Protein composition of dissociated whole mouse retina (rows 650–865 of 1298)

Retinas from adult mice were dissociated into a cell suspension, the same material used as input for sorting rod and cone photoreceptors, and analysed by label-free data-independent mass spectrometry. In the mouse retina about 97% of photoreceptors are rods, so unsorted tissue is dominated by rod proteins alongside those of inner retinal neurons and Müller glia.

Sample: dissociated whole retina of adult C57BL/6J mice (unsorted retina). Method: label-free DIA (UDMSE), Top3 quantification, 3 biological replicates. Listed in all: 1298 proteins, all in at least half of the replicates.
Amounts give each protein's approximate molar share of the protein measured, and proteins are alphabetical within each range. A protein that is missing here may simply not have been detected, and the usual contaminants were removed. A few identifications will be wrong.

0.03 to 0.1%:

| gene | name |
| --- | --- |
| Acsl1 | Long-chain-fatty-acid--CoA ligase 1 |
| Actr2 | Actin-related protein 2 |
| Adh5 | Alcohol dehydrogenase class-3 |
| Afg3l2 | Mitochondrial inner membrane m-AAA protease component AFG3L2 |
| Ahcyl1 | S-adenosylhomocysteine hydrolase-like protein 1 |
| Akr1a1 | Aldo-keto reductase family 1 member A1 |
| Aldh1a1 | Aldehyde dehydrogenase 1A1 |
| Aldh2 | Aldehyde dehydrogenase, mitochondrial |
| Anxa6 | Annexin A6 |
| Ap2b1 | AP-2 complex subunit beta |
| Arg1 | Arginase-1 |
| Arl6 | ADP-ribosylation factor-like protein 6 |
| Arr3 | Arrestin-C |
| Cacybp | Calcyclin-binding protein |
| Calm1 | Calmodulin-1 |
| Cbx1 | Chromobox protein homolog 1 |
| Cct5 | T-complex protein 1 subunit epsilon |
| Cd59a | CD59A glycoprotein |
| Cdc5l | Cell division cycle 5-like protein |
| Cdh2 | Cadherin-2 |
| Chmp4b | Charged multivesicular body protein 4b |
| Clasp1 | CLIP-associating protein 1 |
| Cmpk1 | UMP-CMP kinase |
| Cnih4 | Protein cornichon homolog 4 |
| Cotl1 | Coactosin-like protein |
| Cox4i2 | Cytochrome c oxidase subunit 4 isoform 2, mitochondrial |
| Cox5a | Cytochrome c oxidase subunit 5A, mitochondrial |
| Cox5b | Cytochrome c oxidase subunit 5B, mitochondrial |
| Ddb1 | DNA damage-binding protein 1 |
| Ddx6 | Probable ATP-dependent RNA helicase DDX6 |
| Eif2s1 | Eukaryotic translation initiation factor 2 subunit 1 |
| Eif2s3x | Eukaryotic translation initiation factor 2 subunit 3, X-linked |
| Eno2 | Gamma-enolase |
| Enoph1 | Enolase-phosphatase E1 |
| Ergic1 | Endoplasmic reticulum-Golgi intermediate compartment protein 1 |
| Erh | Enhancer of rudimentary homolog |
| Fam83f | Protein FAM83F |
| Gapdhs | Glyceraldehyde-3-phosphate dehydrogenase, testis-specific |
| Gdpd1 | Lysophospholipase D GDPD1 |
| Get3 | ATPase GET3 |
| Gfap | Glial fibrillary acidic protein |
| Gnb3 | Guanine nucleotide-binding protein G(I)/G(S)/G(T) subunit beta-3 |
| Gps1 | COP9 signalosome complex subunit 1 |
| Grk1 | Rhodopsin kinase GRK1 |
| H1-0 | Histone H1.0 |
| Hdac2 | Histone deacetylase 2 |
| Hm13 | Signal peptide peptidase |
| Hmgn3 | High mobility group nucleosome-binding domain-containing protein 3 |
| Hnrnpll | Heterogeneous nuclear ribonucleoprotein L-like |
| Hspa12a | Heat shock 70 kDa protein 12A |
| Hspa4l | Heat shock 70 kDa protein 4L |
| Ier3ip1 | Immediate early response 3-interacting protein 1 |
| Impa1 | Inositol monophosphatase 1 |
| Ipo5 | Importin-5 |
| Jagn1 | Protein jagunal homolog 1 |
| Krt7 | Keratin, type II cytoskeletal 7 |
| Lancl1 | Glutathione S-transferase LANCL1 |
| Lman1 | Protein ERGIC-53 |
| Lman2 | Vesicular integral-membrane protein VIP36 |
| Map4 | Microtubule-associated protein 4 |
| Mapre2 | Microtubule-associated protein RP/EB family member 2 |
| Mapre3 | Microtubule-associated protein RP/EB family member 3 |
| Marcks | Myristoylated alanine-rich C-kinase substrate |
| Mat2a | S-adenosylmethionine synthase isoform type-2 |
| Me2 | NAD-dependent malic enzyme, mitochondrial |
| Msn | Moesin |
| Mtdh | Protein LYRIC |
| Mtnd5 | NADH-ubiquinone oxidoreductase chain 5 |
| Nap1l1 | Nucleosome assembly protein 1-like 1 |
| Napb | Beta-soluble NSF attachment protein |
| Ndufb9 | NADH dehydrogenase [ubiquinone] 1 beta subcomplex subunit 9 |
| Nedd4 | E3 ubiquitin-protein ligase NEDD4 |
| Nop56 | Nucleolar protein 56 |
| Nup93 | Nuclear pore complex protein Nup93 |
| Opn1mw | Medium-wave-sensitive opsin 1 |
| Pacsin2 | Protein kinase C and casein kinase substrate in neurons protein 2 |
| Pafah1b2 | Platelet-activating factor acetylhydrolase IB subunit alpha2 |
| Pafah1b3 | Platelet-activating factor acetylhydrolase IB subunit alpha1 |
| Pals2 | Protein PALS2 |
| Park7 | Parkinson disease protein 7 homolog |
| Pdha1 | Pyruvate dehydrogenase E1 component subunit alpha, somatic form, mitochondrial |
| Pfn1 | Profilin-1 |
| Phb1 | Prohibitin 1 |
| Ppid | Peptidyl-prolyl cis-trans isomerase D |
| Ppp3cc | Serine/threonine-protein phosphatase 2B catalytic subunit gamma isoform |
| Psma6 | Proteasome subunit alpha type-6 |
| Psmb3 | Proteasome subunit beta type-3 |
| Psmb5 | Proteasome subunit beta type-5 |
| Psmc3 | 26S proteasome regulatory subunit 6A |
| Psmd11 | 26S proteasome non-ATPase regulatory subunit 11 |
| Pygb | Glycogen phosphorylase, brain form |
| Rab18 | Ras-related protein Rab-18 |
| Rab3gap1 | Rab3 GTPase-activating protein catalytic subunit |
| Rap1b | Ras-related protein Rap-1b |
| Rbm39 | RNA-binding protein 39 |
| Rbx1 | E3 ubiquitin-protein ligase RBX1 |
| Rhot1 | Mitochondrial Rho GTPase 1 |
| Rpl10 | Large ribosomal subunit protein uL16 |
| Rpl13 | Large ribosomal subunit protein eL13 |
| Rpl14 | Large ribosomal subunit protein eL14 |
| Rpl24 | Large ribosomal subunit protein eL24 |
| Rpl26 | Large ribosomal subunit protein uL24 |
| Rpl27 | Large ribosomal subunit protein eL27 |
| Rpl34 | Large ribosomal subunit protein eL34 |
| Rpl35a | Large ribosomal subunit protein eL33 |
| Rps2 | Small ribosomal subunit protein uS5 |
| Rps25 | Small ribosomal subunit protein eS25 |
| Rps26 | Small ribosomal subunit protein eS26 |
| Safb2 | Scaffold attachment factor B2 |
| Sdha | Succinate dehydrogenase [ubiquinone] flavoprotein subunit, mitochondrial |
| Set | Protein SET |
| Sf3b6 | Splicing factor 3B subunit 6 |
| Sfxn3 | Sideroflexin-3 |
| Slc4a1 | Band 3 anion transport protein |
| Smarca2 | SWI/SNF-related matrix-associated actin-dependent regulator of chromatin subfamily A member 2 |
| Smarca5 | SWI/SNF-related matrix-associated actin-dependent regulator of chromatin subfamily A member 5 |
| Smarcd1 | SWI/SNF-related matrix-associated actin-dependent regulator of chromatin subfamily D member 1 |
| Smc1a | Structural maintenance of chromosomes protein 1A |
| Snrpa1 | U2 small nuclear ribonucleoprotein A' |
| Snu13 | NHP2-like protein 1 |
| Snx12 | Sorting nexin-12 |
| Spcs2 | Signal peptidase complex subunit 2 |
| Srsf1 | Serine/arginine-rich splicing factor 1 |
| Sucla2 | Succinate--CoA ligase [ADP-forming] subunit beta, mitochondrial |
| Suclg1 | Succinate--CoA ligase [ADP/GDP-forming] subunit alpha, mitochondrial |
| Surf4 | Surfeit locus protein 4 |
| Tars1 | Threonine--tRNA ligase 1, cytoplasmic |
| Tcp1 | T-complex protein 1 subunit alpha |
| Tm9sf3 | Transmembrane 9 superfamily member 3 |
| Tmpo | Lamina-associated polypeptide 2, isoforms beta/delta/epsilon/gamma |
| Tmx2 | Thioredoxin-related transmembrane protein 2 |
| Tpr | Nucleoprotein TPR |
| Trap1 | Heat shock protein 75 kDa, mitochondrial |
| Trnt1 | CCA tRNA nucleotidyltransferase 1, mitochondrial |
| Tubb2a | Tubulin beta-2A chain |
| Tubb4b | Tubulin beta-4B chain |
| Txn | Thioredoxin |
| Ube2t | Ubiquitin-conjugating enzyme E2 T |
| Ube2v1 | Ubiquitin-conjugating enzyme E2 variant 1 |
| Ubtf | Nucleolar transcription factor 1 |
| Uggt1 | UDP-glucose:glycoprotein glucosyltransferase 1 |
| Uqcc1 | Ubiquinol-cytochrome c reductase complex assembly factor 1 |
| Uqcrq | Cytochrome b-c1 complex subunit 8 |
| Vma21 | Vacuolar ATPase assembly integral membrane protein Vma21 |
| Xpo5 | Exportin-5 |
| Xpo7 | Exportin-7 |
| Yars1 | Tyrosine--tRNA ligase, cytoplasmic |
| Yif1b | Protein YIF1B |
| Ywhah | 14-3-3 protein eta |
| Znf512 | Zinc finger protein 512 |

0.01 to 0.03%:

| symbol | description |
| --- | --- |
| Bri3bp | BRI3-binding protein |
| Cat | Catalase |
| Cbr1 | Carbonyl reductase [NADPH] 1 |
| Cd47 | Leukocyte surface antigen CD47 |
| Crnkl1 | Crooked neck-like protein 1 |
| Crx | Cone-rod homeobox protein |
| Cyria | CYFIP-related Rac1 interactor A |
| Dpf1 | Zinc finger protein neuro-d4 |
| Dync1li1 | Cytoplasmic dynein 1 light intermediate chain 1 |
| Eif3b | Eukaryotic translation initiation factor 3 subunit B |
| Eif3e | Eukaryotic translation initiation factor 3 subunit E |
| Eif3l | Eukaryotic translation initiation factor 3 subunit L |
| Epm2aip1 | EPM2A-interacting protein 1 |
| Esd | S-formylglutathione hydrolase |
| Fam98b | Protein FAM98B |
| Glyr1 | Cytokine-like nuclear factor N-PAC |
| Hsdl1 | Inactive hydroxysteroid dehydrogenase-like protein 1 |
| Ipo7 | Importin-7 |
| Kars1 | Lysine--tRNA ligase |
| Kif5a | Kinesin heavy chain isoform 5A |
| Lclat1 | Lysocardiolipin acyltransferase 1 |
| Luc7l2 | Putative RNA-binding protein Luc7-like 2 |
| Mpc2 | Mitochondrial pyruvate carrier 2 |
| mt-Nd2 | NADH-ubiquinone oxidoreductase chain 2 |
| Myh11 | Myosin-11 |
| Nae1 | NEDD8-activating enzyme E1 regulatory subunit |
| Ndrg2 | Protein NDRG2 |
| Ndufa2 | NADH dehydrogenase [ubiquinone] 1 alpha subcomplex subunit 2 |
| Ndufa5 | NADH dehydrogenase [ubiquinone] 1 alpha subcomplex subunit 5 |
| Ndufs5 | NADH dehydrogenase [ubiquinone] iron-sulfur protein 5 |
| Nrm | Nurim |
| Pdia6 | Protein disulfide-isomerase A6 |
| Picalm | Phosphatidylinositol-binding clathrin assembly protein |
| Plpp2 | Phospholipid phosphatase 2 |
| Ppme1 | Protein phosphatase methylesterase 1 |
| Ppp1r7 | Protein phosphatase 1 regulatory subunit 7 |
| Prkag1 | 5'-AMP-activated protein kinase subunit gamma-1 |
| Prkce | Protein kinase C epsilon type |
| Prpsap2 | Phosphoribosyl pyrophosphate synthase-associated protein 2 |
| Psma3 | Proteasome subunit alpha type-3 |
| Psmc2 | 26S proteasome regulatory subunit 7 |
| Psmd1 | 26S proteasome non-ATPase regulatory subunit 1 |
| Ptdss2 | Phosphatidylserine synthase 2 |
| Rab6b | Ras-related protein Rab-6B |
| Ranbp1 | Ran-specific GTPase-activating protein |
| Ranbp3 | Ran-binding protein 3 |
| Rbm8a | RNA-binding protein 8A |
| Rpl28 | Large ribosomal subunit protein eL28 |
| Rpl30 | Large ribosomal subunit protein eL30 |
| Rpl35 | Large ribosomal subunit protein uL29 |
| Rprd1b | Regulation of nuclear pre-mRNA domain-containing protein 1B |
| Rps24 | Small ribosomal subunit protein eS24 |
| Rufy3 | Protein RUFY3 |
| Septin7 | Septin-7 |
| Slc3a2 | Amino acid transporter heavy chain SLC3A2 |
| Slc4a10 | Sodium-driven chloride bicarbonate exchanger |
| Smu1 | WD40 repeat-containing protein SMU1 |
| Spag7 | Sperm-associated antigen 7 |
| Srsf2 | Serine/arginine-rich splicing factor 2 |
| Stag2 | Cohesin subunit SA-2 |
| Tceal3 | Transcription elongation factor A protein-like 3 |
| U2af1 | Splicing factor U2AF 35 kDa subunit |
| Uqcc2 | Ubiquinol-cytochrome c reductase complex assembly factor 2 |
| Uqcr10 | Cytochrome b-c1 complex subunit 9 |
| Vkorc1l1 | Vitamin K epoxide reductase complex subunit 1-like protein 1 |
| Vps28 | Vacuolar protein sorting-associated protein 28 homolog |